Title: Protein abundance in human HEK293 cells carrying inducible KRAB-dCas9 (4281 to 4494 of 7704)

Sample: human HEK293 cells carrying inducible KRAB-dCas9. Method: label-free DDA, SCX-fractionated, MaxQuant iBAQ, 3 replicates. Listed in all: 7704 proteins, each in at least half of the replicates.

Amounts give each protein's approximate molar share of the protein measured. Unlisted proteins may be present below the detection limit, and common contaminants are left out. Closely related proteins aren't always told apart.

STK24 (Serine/threonine-protein kinase 24) [Q9Y6E0]: 9.4 ppm; POLR3G (DNA-directed RNA polymerase III subunit RPC7) [O15318]: 9.4 ppm; ZCCHC17 (Zinc finger CCHC domain-containing protein 17) [Q9NP64]: 9.4 ppm; NATD1 (Protein NATD1) [Q8N6N6]: 9.4 ppm; TRIM27 (Zinc finger protein RFP) [P14373]: 9.3 ppm; TRMT10A (tRNA methyltransferase 10 homolog A) [Q8TBZ6]: 9.3 ppm; RP9 (Retinitis pigmentosa 9 protein) [Q8TA86]: 9.3 ppm; C5orf22 (UPF0489 protein C5orf22) [Q49AR2]: 9.3 ppm; STARD3NL (STARD3 N-terminal-like protein) [O95772]: 9.3 ppm; CUEDC2 (CUE domain-containing protein 2) [Q9H467]: 9.3 ppm; ORC6 (Origin recognition complex subunit 6) [Q9Y5N6]: 9.3 ppm; SLC25A12 (Electrogenic aspartate/glutamate antiporter SLC25A12, mitochondrial) [O75746]: 9.3 ppm; KLHDC4 (Kelch domain-containing protein 4) [Q8TBB5]: 9.2 ppm; SMAD1 (Mothers against decapentaplegic homolog 1) [Q15797]: 9.2 ppm; HECTD3 (E3 ubiquitin-protein ligase HECTD3) [Q5T447]: 9.2 ppm; CTPS2 (CTP synthase 2) [Q9NRF8]: 9.2 ppm; TEAD4 (Transcriptional enhancer factor TEF-3) [Q15561]: 9.2 ppm; UBAP2 (Ubiquitin-associated protein 2) [Q5T6F2]: 9.2 ppm; MFHAS1 (Malignant fibrous histiocytoma-amplified sequence 1) [Q9Y4C4]: 9.2 ppm; MED8 (Mediator of RNA polymerase II transcription subunit 8) [Q96G25]: 9.2 ppm; TBK1 (Serine/threonine-protein kinase TBK1) [Q9UHD2]: 9.2 ppm.
APTX (Aprataxin) [Q7Z2E3]: 9.2 ppm; KMT2A (Histone-lysine N-methyltransferase 2A) [Q03164]: 9.2 ppm; HMG20B (SWI/SNF-related matrix-associated actin-dependent regulator of chromatin subfamily E member 1-related) [Q9P0W2]: 9.2 ppm; DDHD2 (Triacylglycerol hydrolase DDHD2) [O94830]: 9.2 ppm; AGA (N(4)-(beta-N-acetylglucosaminyl)-L-asparaginase) [P20933]: 9.2 ppm; CXXC1 (CXXC-type zinc finger protein 1) [Q9P0U4]: 9.2 ppm; SHC1 (SHC-transforming protein 1) [P29353]: 9.2 ppm; KIF23 (Kinesin-like protein KIF23) [Q02241]: 9.1 ppm; NECTIN2 (Nectin-2) [Q92692]: 9.1 ppm; HAUS2 (HAUS augmin-like complex subunit 2) [Q9NVX0]: 9.1 ppm; CAMLG (Guided entry of tail-anchored proteins factor CAMLG) [P49069]: 9.1 ppm; LMF2 (Lipase maturation factor 2) [Q9BU23]: 9.1 ppm; MKLN1 (Muskelin) [Q9UL63]: 9.1 ppm; AGTPBP1 (Cytosolic carboxypeptidase 1) [Q9UPW5]: 9.1 ppm; GRTP1 (Growth hormone-regulated TBC protein 1) [Q5TC63]: 9.1 ppm; CDYL (Chromodomain Y-like protein) [Q9Y232]: 9.1 ppm; CTU1 (Cytoplasmic tRNA 2-thiolation protein 1) [Q7Z7A3]: 9.1 ppm; INA (Alpha-internexin) [Q16352]: 9 ppm; ABCB7 (Iron-sulfur clusters transporter ABCB7, mitochondrial) [O75027]: 9 ppm; EEF1AKMT4/EEF1AKMT4-ECE2 (EEF1A lysine methyltransferase 4) [P0DPD7]: 9 ppm; RETSAT (All-trans-retinol 13,14-reductase) [Q6NUM9]: 9 ppm.
MED7 (Mediator of RNA polymerase II transcription subunit 7) [O43513]: 9 ppm; WBP4 (WW domain-binding protein 4) [O75554]: 9 ppm; ATP6V0D2 (V-type proton ATPase subunit d 2) [Q8N8Y2]: 9 ppm; PRMT7 (Protein arginine N-methyltransferase 7) [Q9NVM4]: 9 ppm; USP22 (Ubiquitin carboxyl-terminal hydrolase 22) [Q9UPT9]: 9 ppm; C9orf40 (Uncharacterized protein C9orf40) [Q8IXQ3]: 9 ppm; OXSM (3-oxoacyl-[acyl-carrier-protein] synthase, mitochondrial) [Q9NWU1]: 9 ppm; MVD (Diphosphomevalonate decarboxylase) [P53602]: 9 ppm; ATG9A (Autophagy-related protein 9A) [Q7Z3C6]: 9 ppm; GJA1 (Gap junction alpha-1 protein) [P17302]: 9 ppm; LDAH (Lipid droplet-associated hydrolase) [Q9H6V9]: 9 ppm; THG1L (Probable tRNA(His) guanylyltransferase) [Q9NWX6]: 8.9 ppm; HAUS3 (HAUS augmin-like complex subunit 3) [Q68CZ6]: 8.9 ppm; YAP1 (Transcriptional coactivator YAP1) [P46937]: 8.9 ppm; ATE1 (Arginyl-tRNA--protein transferase 1) [O95260]: 8.9 ppm; UNK (RING finger protein unkempt homolog) [Q9C0B0]: 8.9 ppm; MAP4K2 (Mitogen-activated protein kinase kinase kinase kinase 2) [Q12851]: 8.9 ppm; ZFYVE16 (Zinc finger FYVE domain-containing protein 16) [Q7Z3T8]: 8.9 ppm; SAP30 (Histone deacetylase complex subunit SAP30) [O75446]: 8.9 ppm; TSPAN13 (Tetraspanin-13) [O95857]: 8.9 ppm; BIRC6 (Dual E2 ubiquitin-conjugating enzyme/E3 ubiquitin-protein ligase BIRC6) [Q9NR09]: 8.9 ppm.
RAB5A (Ras-related protein Rab-5A) [P20339]: 8.8 ppm; MIS12 (Protein MIS12 homolog) [Q9H081]: 8.8 ppm; PRPF39 (Pre-mRNA-processing factor 39) [Q86UA1]: 8.8 ppm; PDPK1/PDPK2P (3-phosphoinositide-dependent protein kinase 1) [O15530]: 8.8 ppm; ATP13A1 (Endoplasmic reticulum transmembrane helix translocase) [Q9HD20]: 8.8 ppm; ARL14EP (ARL14 effector protein) [Q8N8R7]: 8.8 ppm; CDKN2AIPNL (CDKN2AIP N-terminal-like protein) [Q96HQ2]: 8.8 ppm; DNMT3B (DNA (cytosine-5)-methyltransferase 3B) [Q9UBC3]: 8.8 ppm; ELAVL2/ELAVL4 (ELAV-like protein 2) [Q12926]: 8.8 ppm; EXOC6 (Exocyst complex component 6) [Q8TAG9]: 8.8 ppm; ARMH3 (Armadillo-like helical domain-containing protein 3) [Q5T2E6]: 8.8 ppm; CHUK (Inhibitor of nuclear factor kappa-B kinase subunit alpha) [O15111]: 8.8 ppm; SQLE (Squalene monooxygenase) [Q14534]: 8.8 ppm; PPCDC (Phosphopantothenoylcysteine decarboxylase) [Q96CD2]: 8.8 ppm; SPNS1 (Protein spinster homolog 1) [Q9H2V7]: 8.8 ppm; BRD8 (Bromodomain-containing protein 8) [Q9H0E9]: 8.8 ppm; RNF122 (RING finger protein 122) [Q9H9V4]: 8.8 ppm; GSTA4 (Glutathione S-transferase A4) [O15217]: 8.8 ppm; BLOC1S5 (Biogenesis of lysosome-related organelles complex 1 subunit 5) [Q8TDH9]: 8.8 ppm; SWAP70 (Switch-associated protein 70) [Q9UH65]: 8.7 ppm; GBX2/GBX1 (Homeobox protein GBX-2) [P52951]: 8.7 ppm.
PEX12 (Peroxisome assembly protein 12) [O00623]: 8.7 ppm; GOLGA2 (Golgin subfamily A member 2) [Q08379]: 8.7 ppm; DMAC2L (ATP synthase subunit s, mitochondrial) [Q99766]: 8.7 ppm; SMYD3 (Histone-lysine N-methyltransferase SMYD3) [Q9H7B4]: 8.7 ppm; GRPEL2 (GrpE protein homolog 2, mitochondrial) [Q8TAA5]: 8.7 ppm; BEND3 (BEN domain-containing protein 3) [Q5T5X7]: 8.7 ppm; TRIO (Triple functional domain protein) [O75962]: 8.7 ppm; CSRP1 (Cysteine and glycine-rich protein 1) [P21291]: 8.7 ppm; NAGA (Alpha-N-acetylgalactosaminidase) [P17050]: 8.7 ppm; PGM2L1 (Glucose 1,6-bisphosphate synthase) [Q6PCE3]: 8.7 ppm; TFDP1 (Transcription factor Dp-1) [Q14186]: 8.6 ppm; COX14 (Cytochrome c oxidase assembly protein COX14) [Q96I36]: 8.6 ppm; STXBP2 (Syntaxin-binding protein 2) [Q15833]: 8.6 ppm; PRKACB (cAMP-dependent protein kinase catalytic subunit beta) [P22694]: 8.6 ppm; MTIF2 (Translation initiation factor IF-2, mitochondrial) [P46199]: 8.6 ppm; PDSS2 (All trans-polyprenyl-diphosphate synthase PDSS2) [Q86YH6]: 8.6 ppm; MORC2 (ATPase MORC2) [Q9Y6X9]: 8.6 ppm; KIF4A (Chromosome-associated kinesin KIF4A) [O95239]: 8.6 ppm; ARMC5 (Armadillo repeat-containing protein 5) [Q96C12]: 8.6 ppm; FAM133B/FAM133A (Protein FAM133B) [Q5BKY9]: 8.6 ppm; FLNC (Filamin-C) [Q14315]: 8.6 ppm.
TAF8 (Transcription initiation factor TFIID subunit 8) [Q7Z7C8]: 8.6 ppm; POLE4 (DNA polymerase epsilon subunit 4) [Q9NR33]: 8.6 ppm; UGT8 (2-hydroxyacylsphingosine 1-beta-galactosyltransferase) [Q16880]: 8.6 ppm; CHML (Rab proteins geranylgeranyltransferase component A 2) [P26374]: 8.6 ppm; CSNK1D (Casein kinase I isoform delta) [P48730]: 8.6 ppm; STK33 (Serine/threonine-protein kinase 33) [Q9BYT3]: 8.6 ppm; CREM (cAMP-responsive element modulator) [Q03060]: 8.6 ppm; SUPT3H (Transcription initiation protein SPT3 homolog) [O75486]: 8.6 ppm; POLA1 (DNA polymerase alpha catalytic subunit) [P09884]: 8.6 ppm; PCGF1 (Polycomb group RING finger protein 1) [Q9BSM1]: 8.6 ppm; ARPIN (Arpin) [Q7Z6K5]: 8.6 ppm; PRKCA (Protein kinase C alpha type) [P17252]: 8.6 ppm; FAM76A (Protein FAM76A) [Q8TAV0]: 8.5 ppm; DHTKD1 (2-oxoadipate dehydrogenase complex component E1) [Q96HY7]: 8.5 ppm; CACNA2D1 (Voltage-dependent calcium channel subunit alpha-2/delta-1) [P54289]: 8.5 ppm; HYCC1 (Hyccin) [Q9BYI3]: 8.5 ppm; POU5F1 (POU domain, class 5, transcription factor 1) [Q01860]: 8.5 ppm; TTL (Tubulin--tyrosine ligase) [Q8NG68]: 8.5 ppm; WDR89 (WD repeat-containing protein 89) [Q96FK6]: 8.5 ppm; SPEN (Msx2-interacting protein) [Q96T58]: 8.5 ppm; XPC (DNA repair protein complementing XP-C cells) [Q01831]: 8.5 ppm.
MIOS (GATOR2 complex protein MIOS) [Q9NXC5]: 8.5 ppm; HDAC3 (Histone deacetylase 3) [O15379]: 8.5 ppm; CCNL1 (Cyclin-L1) [Q9UK58]: 8.5 ppm; DHODH (Dihydroorotate dehydrogenase (quinone), mitochondrial) [Q02127]: 8.5 ppm; DENND10/DENND10P1 (DENN domain-containing protein 10) [Q8TCE6]: 8.5 ppm; CUX1 (Homeobox protein cut-like 1) [P39880]: 8.5 ppm; TEX264 (Testis-expressed protein 264) [Q9Y6I9]: 8.5 ppm; INF2 (Inverted formin-2) [Q27J81]: 8.5 ppm; CHST14 (Carbohydrate sulfotransferase 14) [Q8NCH0]: 8.5 ppm; RABGEF1 (Rab5 GDP/GTP exchange factor) [Q9UJ41]: 8.5 ppm; UQCC4 (Ubiquinol-cytochrome c reductase complex assembly factor 4) [Q4G0I0]: 8.4 ppm; MALSU1 (Mitochondrial assembly of ribosomal large subunit protein 1) [Q96EH3]: 8.4 ppm; ENDOD1 (Endonuclease domain-containing 1 protein) [O94919]: 8.4 ppm; SRBD1 (S1 RNA-binding domain-containing protein 1) [Q8N5C6]: 8.4 ppm; DNAJB12 (DnaJ homolog subfamily B member 12) [Q9NXW2]: 8.4 ppm; VMP1 (Vacuole membrane protein 1) [Q96GC9]: 8.4 ppm; NAA16 (N-alpha-acetyltransferase 16, NatA auxiliary subunit) [Q6N069]: 8.4 ppm; TOLLIP (Toll-interacting protein) [Q9H0E2]: 8.4 ppm; ZNF581 (Zinc finger protein 581) [Q9P0T4]: 8.4 ppm; ABCB10 (ATP-binding cassette sub-family B member 10, mitochondrial) [Q9NRK6]: 8.4 ppm; TIMP3 (Metalloproteinase inhibitor 3) [P35625]: 8.3 ppm.
ZC3H13 (Zinc finger CCCH domain-containing protein 13) [Q5T200]: 8.3 ppm; METTL17 (Ribosome assembly protein METTL17, mitochondrial) [Q9H7H0]: 8.3 ppm; CLK2 (Dual specificity protein kinase CLK2) [P49760]: 8.3 ppm; LPCAT2 (Lysophosphatidylcholine acyltransferase 2) [Q7L5N7]: 8.3 ppm; WDR91 (WD repeat-containing protein 91) [A4D1P6]: 8.3 ppm; RP2 (Protein XRP2) [O75695]: 8.3 ppm; ENO2 (Gamma-enolase) [P09104]: 8.3 ppm; PAK1 (Serine/threonine-protein kinase PAK 1) [Q13153]: 8.3 ppm; L1CAM (Neural cell adhesion molecule L1) [P32004]: 8.3 ppm; MACF1 (Microtubule actin crosslinking factor 1) [H3BPE1]: 8.3 ppm; CD9 (CD9 antigen) [P21926]: 8.3 ppm; NOL12 (Nucleolar protein 12) [Q9UGY1]: 8.3 ppm; AFG2B (ATPase family gene 2 protein homolog B) [Q9BVQ7]: 8.3 ppm; TSPYL1 (Testis-specific Y-encoded-like protein 1) [Q9H0U9]: 8.3 ppm; LIMD2 (LIM domain-containing protein 2) [Q9BT23]: 8.3 ppm; DIAPH3 (Protein diaphanous homolog 3) [Q9NSV4]: 8.3 ppm; METTL15 (12S rRNA N(4)-cytidine methyltransferase METTL15) [A6NJ78]: 8.2 ppm; CRTC3 (CREB-regulated transcription coactivator 3) [Q6UUV7]: 8.2 ppm; ACSL1 (Long-chain-fatty-acid--CoA ligase 1) [P33121]: 8.2 ppm; CLEC16A (Protein CLEC16A) [Q2KHT3]: 8.2 ppm; GOLGA3 (Golgin subfamily A member 3) [Q08378]: 8.2 ppm.
ZMYND8 (MYND-type zinc finger-containing chromatin reader ZMYND8) [Q9ULU4]: 8.2 ppm; ZNF595 (Zinc finger protein 595) [Q8IYB9]: 8.2 ppm; CBX2 (Chromobox protein homolog 2) [Q14781]: 8.2 ppm; SRCAP (Helicase SRCAP) [Q6ZRS2]: 8.2 ppm; MTR (Methionine synthase) [Q99707]: 8.2 ppm; ABHD11 (sn-1-specific diacylglycerol lipase ABHD11) [Q8NFV4]: 8.2 ppm; EHMT2 (Histone-lysine N-methyltransferase EHMT2) [Q96KQ7]: 8.2 ppm; ZNF771 (Zinc finger protein 771) [Q7L3S4]: 8.2 ppm; FBXO21 (F-box only protein 21) [O94952]: 8.2 ppm; FAM120B (Constitutive coactivator of peroxisome proliferator-activated receptor gamma) [Q96EK7]: 8.2 ppm; TXNDC15 (Thioredoxin domain-containing protein 15) [Q96J42]: 8.2 ppm; MAN2C1 (Alpha-mannosidase 2C1) [Q9NTJ4]: 8.2 ppm; GAN (Gigaxonin) [Q9H2C0]: 8.1 ppm; STX18 (Syntaxin-18) [Q9P2W9]: 8.1 ppm; CETN3 (Centrin-3) [O15182]: 8.1 ppm; NTHL1 (Endonuclease III-like protein 1) [P78549]: 8.1 ppm; SPINDOC (Spindlin interactor and repressor of chromatin-binding protein) [Q9BUA3]: 8.1 ppm; COMTD1 (Catechol O-methyltransferase domain-containing protein 1) [Q86VU5]: 8.1 ppm; MYC (Myc proto-oncogene protein) [P01106]: 8.1 ppm; COPRS (Coordinator of PRMT5 and differentiation stimulator) [Q9NQ92]: 8.1 ppm; FNBP1 (Formin-binding protein 1) [Q96RU3]: 8.1 ppm.
TJP2 (Tight junction protein 2) [Q9UDY2]: 8.1 ppm; CASC3 (Protein CASC3) [O15234]: 8.1 ppm; COQ6 (Ubiquinone biosynthesis monooxygenase COQ6, mitochondrial) [Q9Y2Z9]: 8.1 ppm; KDM5C (Lysine-specific demethylase 5C) [P41229]: 8.1 ppm; RPUSD2 (Pseudouridylate synthase RPUSD2) [Q8IZ73]: 8.1 ppm; RAB34 (Ras-related protein Rab-34) [Q9BZG1]: 8.1 ppm; SNX15 (Sorting nexin-15) [Q9NRS6]: 8 ppm; SMIM20 (Small integral membrane protein 20) [Q8N5G0]: 8 ppm; GPAM (Glycerol-3-phosphate acyltransferase 1, mitochondrial) [Q9HCL2]: 8 ppm; ZFAND2B (AN1-type zinc finger protein 2B) [Q8WV99]: 8 ppm; H1-6 (Histone H1t) [P22492]: 8 ppm; ESS2 (Splicing factor ESS-2 homolog) [Q96DF8]: 8 ppm; DSN1 (Kinetochore-associated protein DSN1 homolog) [Q9H410]: 8 ppm; AIG1 (Androgen-induced gene 1 protein) [Q9NVV5]: 8 ppm; ENPP1 (Ectonucleotide pyrophosphatase/phosphodiesterase family member 1) [P22413]: 8 ppm; UBXN6 (UBX domain-containing protein 6) [Q9BZV1]: 8 ppm; RCHY1 (RING finger and CHY zinc finger domain-containing protein 1) [Q96PM5]: 8 ppm; VPS33B (Vacuolar protein sorting-associated protein 33B) [Q9H267]: 8 ppm; CCDC85C (Coiled-coil domain-containing protein 85C) [A6NKD9]: 8 ppm; AURKA (Aurora kinase A) [O14965]: 8 ppm; FCHO2 (F-BAR domain only protein 2) [Q0JRZ9]: 8 ppm.
CSNK1G3 (Casein kinase I isoform gamma-3) [Q9Y6M4]: 8 ppm; PTDSS2 (Phosphatidylserine synthase 2) [Q9BVG9]: 8 ppm; ANKLE2 (Ankyrin repeat and LEM domain-containing protein 2) [Q86XL3]: 8 ppm; FAM210B (Protein FAM210B, mitochondrial) [Q96KR6]: 8 ppm.